== lprF (Putative diacylated glycolipid transporter LprF) in Mycobacterium tuberculosis ==

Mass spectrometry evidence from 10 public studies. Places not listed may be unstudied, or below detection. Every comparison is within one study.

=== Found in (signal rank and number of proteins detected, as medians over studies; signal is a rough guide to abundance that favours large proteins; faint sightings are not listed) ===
- cultured cells [#670 of 2100 (8 studies, middle half 610 to 870)]

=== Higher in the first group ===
- acid stress pH 4.5 vs pH 6.5 — culture filtrate of Mycobacterium tuberculosis clinical isolate S169 cultures — 4.7x (n=3)

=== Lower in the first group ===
- zinc-limited vs zinc-replete medium — Mycobacterium tuberculosis H37Rv cultures in Sauton's medium — 2.3x (n=3)
- corramycin (0.125x MIC, 5 d) vs DMSO — Mycobacterium tuberculosis H37Ra cells grown in 7H9 medium with OADC — 1.7x (n=4)
- streptomycin and telaprevir vs streptomycin alone — cell pellets of Mycobacterium tuberculosis cultures — 2x (n=3)